**Protein MENT (Ment), Rattus norvegicus**

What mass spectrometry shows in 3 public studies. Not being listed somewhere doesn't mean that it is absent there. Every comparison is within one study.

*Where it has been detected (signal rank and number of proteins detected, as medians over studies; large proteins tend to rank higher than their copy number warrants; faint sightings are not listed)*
* skeletal muscle [rank 99 of 1700 (1 study)]
* testis [rank 830 of 2900 (3 studies, 470 to 1100)]

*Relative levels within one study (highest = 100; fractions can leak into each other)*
* skeletal muscle 100, heart 30, testis 3
* testis 100

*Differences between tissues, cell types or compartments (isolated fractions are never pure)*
* skeletal muscle vs heart [Rattus norvegicus]: 3.9× higher (n=8, technical repeats)
* testis vs kidney [Rattus norvegicus]: quantified only in testis (n=4)